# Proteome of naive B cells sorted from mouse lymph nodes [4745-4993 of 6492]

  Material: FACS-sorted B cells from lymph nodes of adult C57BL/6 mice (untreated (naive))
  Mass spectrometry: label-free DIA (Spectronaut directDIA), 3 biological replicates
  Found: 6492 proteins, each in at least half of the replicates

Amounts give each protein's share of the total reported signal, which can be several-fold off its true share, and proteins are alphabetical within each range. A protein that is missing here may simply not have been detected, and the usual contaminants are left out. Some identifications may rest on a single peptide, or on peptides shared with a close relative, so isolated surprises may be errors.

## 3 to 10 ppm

| gene name | accession |
| --- | --- |
| Aagab | Q8R2R3 |
| Abhd17a | Q99JW1 |
| Actr6 | Q9D864 |
| Afg1l | Q3V384 |
| Agfg2 | Q80WC7 |
| Agpat4 | Q8K4X7 |
| Alkbh3 | Q8K1E6 |
| Amy1 | P00687 |
| Ankrd54 | Q91WK7 |
| Ap3s1 | Q9DCR2 |
| Ap4b1 | Q9WV76 |
| Ap5m1 | Q8BJ63 |
| Apoe | P08226 |
| Aptx | Q7TQC5 |
| Arg1 | Q61176 |
| Ascc2 | Q91WR3 |
| Atpaf2 | Q91YY4 |
| Atxn2 | O70305 |
| Bckdk | O55028 |
| Bcl3 | Q9Z2F6 |
| Bcl6 | P41183 |
| Bcor | Q8CGN4 |
| Bicral | Q8CHH5 |
| Brwd1 | Q921C3 |
| Brwd3 | A2AHJ4 |
| Btg1 | P62325 |
| C1galt1 | Q9JJ06 |
| Ccdc117 | Q6PB51 |
| Ccdc137 | Q8R0K4 |
| Ccdc71 | Q8VEG0 |
| Ccr6 | O54689 |
| Ccsap | Q8QZT2 |
| Cd36 | Q08857 |
| Cdc123 | Q8CII2 |
| Cdk8 | Q8R3L8 |
| Cep41 | Q99NF3 |
| Chid1 | Q922Q9 |
| Chmp6 | P0C0A3 |
| Cib1 | Q9Z0F4 |
| Clu | Q06890 |
| Cnih4 | Q9CX13 |
| Col1a1 | P11087 |
| Cox7a2l | Q61387 |
| Crtc1 | Q68ED7 |
| Crybg1 | A0A0G2JG52 |
| Cxcr5 | Q04683 |
| Cyb561d2 | Q9WUE3 |
| Cyb5r4 | Q3TDX8 |
| Cyp51a1 | Q8K0C4 |
| Dcp1b | Q3U564 |
| Ddb2 | Q99J79 |
| Ddx19b | Q8R3C7 |
| Depdc5 | P61460 |
| Dhdh | Q9DBB8 |
| Diaph2 | O70566 |
| Dnajc1 | Q61712 |
| Dpm3 | Q9D1Q4 |
| Dtnbp1 | Q91WZ8 |
| Dynlt3 | P56387 |
| Eif1b | Q9CXU9 |
| Elk4 | P41158 |
| Ell | O08856 |
| Emc4 | Q9CZX9 |
| Enpp1 | P06802 |
| Erg28 | Q9ERY9 |
| Esco1 | Q69Z69 |
| Ess2 | O70279 |
| Fam20b | Q8VCS3 |
| Fdx2 | Q9CPW2 |
| Foxo3 | Q9WVH4 |
| Foxred1 | Q3TQB2 |
| Fundc2 | Q9D6K8 |
| Fxn | O35943 |
| Gadd45gip1 | Q9CR59 |
| Gatad1 | Q920S3 |
| Glcci1 | Q8K3I9 |
| Golga7 | Q91W53 |
| Golt1b | Q9CR60 |
| Gosr1 | O88630 |
| Gtf2h1 | Q9DBA9 |
| Gtpbp8 | Q9CY28 |
| H6pd | Q8CFX1 |
| Haus1 | Q8BHX1 |
| Haus7 | Q8BKT8 |
| Hbs1l | Q69ZS7 |
| Hdac6 | Q9Z2V5 |
| Helz | Q6DFV5 |
| Hemk2 | Q6SKR2 |
| Hide1 | Q75VT8 |
| Hint3 | Q9CPS6 |
| Hsh2d | Q6VYH9 |
| Ifrd1 | P19182 |
| Ifrd2 | Q9D8U0 |
| Ift22 | Q9DAI2 |
| Ighg1 | P01868 |
| Il21r | Q9JHX3 |
| Il2rg | P34902 |
| Itm2b | O89051 |
| Kdm3a | Q6PCM1 |
| Kdm5c | P41230 |
| Kifbp | Q6ZPU9 |
| L3mbtl3 | Q8BLB7 |
| Lclat1 | Q3UN02 |
| Lin7c | O88952 |
| Lman2l | P59481 |
| Lrrc41 | Q8K1C9 |
| Lsm1 | Q8VC85 |
| Lss | Q8BLN5 |
| Maf1 | Q9D0U6 |
| Manba | Q8K2I4 |
| Map1lc3b | Q9CQV6 |
| Mcrip1 | Q3UGS4 |
| Med13 | Q5SWW4 |
| Med25 | Q8VCB2 |
| Med4 | Q9CQA5 |
| Mgst1 | Q91VS7 |
| Mindy1 | Q76LS9 |
| Mitd1 | Q8VDV8 |
| Mkln1 | O89050 |
| Mkrn2 | Q9ERV1 |
| Mllt6 | B1AR09 |
| Mlst8 | Q9DCJ1 |
| Morf4l2 | Q9R0Q4 |
| Mospd2 | Q9CWP6 |
| Mpc1 | P63030 |
| Mrpl30 | Q9D7N6 |
| Mrpl33 | Q9CQP0 |
| Mrpl43 | Q99N89 |
| Mrpl53 | Q9D1H8 |
| Mrps14 | Q9CR88 |
| Mrtfa | Q8K4J6 |
| Msl3 | Q9WVG9 |
| Mterf2 | Q8BKY8 |
| Mtf2 | Q02395 |
| Mtif3 | Q9CZD5 |
| Myl1 | P05977 |
| Naa16 | Q9DBB4 |
| Nabp2 | Q8R2Y9 |
| Ncoa1 | P70365 |
| Nepro | Q8R2U2 |
| Nfic | P70255 |
| Nin | Q61043 |
| Nmt2 | O70311 |
| Nptn | P97300 |
| P01636 | P01636 |
| P01649 | P01649 |
| P01804 | P01804 |
| P04945 | P04945 |
| Pcmtd1 | P59913 |
| Pecr | Q99MZ7 |
| Pelo | Q80X73 |
| Pex5 | O09012 |
| Phc3 | Q8CHP6 |
| Phf10 | Q9D8M7 |
| Pigo | Q9JJI6 |
| Pik3c2a | Q61194 |
| Pkp1 | P97350 |
| Pld3 | O35405 |
| Plg | P20918 |
| Pnisr | A2AJT4 |
| Polr1h | Q791N7 |
| Pop4 | Q9CR08 |
| Ppfibp2 | O35711 |
| Ppp1r14b | Q62084 |
| Prim2 | P33610 |
| Prkd3 | Q8K1Y2 |
| Pten | O08586 |
| Q3UE31 | Q3UE31 |
| Q91V76 | Q91V76 |
| Q9CQ90 | Q9CQ90 |
| Q9CYI0 | Q9CYI0 |
| R3hcc1l | Q8BJM3 |
| Rab2b | P59279 |
| Rab33b | O35963 |
| Rbms1 | Q91W59 |
| Rbmx2 | Q8R0F5 |
| Relch | Q148V7 |
| Rflnb | Q5SVD0 |
| Rgs10 | Q9CQE5 |
| Rictor | Q6QI06 |
| Rmnd1 | Q8CI78 |
| Rnf169 | E9Q7F2 |
| Rnf214 | Q8BFU3 |
| Rnpc3 | Q3UZ01 |
| Rpl37 | Q9D823 |
| Rps6kb1 | Q8BSK8 |
| Rrm2b | Q6PEE3 |
| Rwdd1 | Q9CQK7 |
| Scd1 | P13516 |
| Scml4 | Q80VG1 |
| Sco1 | Q5SUC9 |
| Setd1b | Q8CFT2 |
| Sgf29 | Q9DA08 |
| Sh3pxd2a | O89032 |
| Sidt2 | Q8CIF6 |
| Slc12a9 | Q99MR3 |
| Slc25a17 | O70579 |
| Slc25a46 | Q9CQS4 |
| Slc25a51 | Q5HZI9 |
| Slc30a7 | Q9JKN1 |
| Slc35e1 | Q8CD26 |
| Slc9a1 | Q61165 |
| Slc9a6 | A1L3P4 |
| Smg5 | Q6ZPY2 |
| Sp4 | Q62445 |
| Spart | Q8R1X6 |
| Spty2d1 | Q68FG3 |
| Stambp | Q9CQ26 |
| Stim2 | P83093 |
| Surf1 | P09925 |
| Tada3 | Q8R0L9 |
| Tceanc2 | Q8R2M0 |
| Tgfbi | P82198 |
| Tigar | Q8BZA9 |
| Timmdc1 | Q8BUY5 |
| Tkfc | Q8VC30 |
| Tlk1 | Q8C0V0 |
| Tlk2 | O55047 |
| Tmem19 | Q91W52 |
| Tmem258 | P61166 |
| Tor2a | Q8R1J9 |
| Traf1 | P39428 |
| Trim26 | Q99PN3 |
| Trmu | Q9DAT5 |
| Tspo | P50637 |
| Ttn | A2ASS6 |
| Ttyh3 | Q6P5F7 |
| Ubap1 | Q8BH48 |
| Ube2a | Q9Z255 |
| Ube2r2 | Q6ZWZ2 |
| Ubl7 | Q91W67 |
| Ugcg | O88693 |
| Uros | P51163 |
| Usb1 | Q91W78 |
| Vps26b | Q8C0E2 |
| Wbp4 | Q61048 |
| Wdr45b | Q9CR39 |
| Xpa | Q64267 |
| Yipf3 | Q3UDR8 |
| Ypel5 | P62700 |
| Yrdc | Q3U5F4 |
| Zbtb33 | Q8BN78 |
| Zcchc4 | Q8BKW4 |
| Zcrb1 | Q9CZ96 |
| Zdhhc13 | Q9CWU2 |
| Zfp809 | G3X9G7 |
| Zfpl1 | Q9DB43 |
| Znf280c | Q6P3Y5 |
| Znf280d | Q68FE8 |